## RAB32 – RAB32, member RAS oncogene family in Bos taurus [E1BA60]

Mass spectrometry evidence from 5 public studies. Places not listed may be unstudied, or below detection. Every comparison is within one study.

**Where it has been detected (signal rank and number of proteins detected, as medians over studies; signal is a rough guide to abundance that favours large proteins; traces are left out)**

- 4-6 cell embryo — rank 680 of 1600 (1 study)
- granulosa cells — rank 1100 of 4100 (1 study)
- 8-12 cell embryo — rank 890 of 1600 (1 study)
- embryo — rank 1000 of 1700 (1 study)
- kidney — rank 1800 of 5200 (1 study)
- myoblasts — rank 3000 of 4800 (1 study)

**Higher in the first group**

- conventional differentiation medium vs undifferentiated myoblasts in myoblast medium [primary bovine myoblast lines derived from skeletal muscle and expanded in culture]: 2-fold (n=2)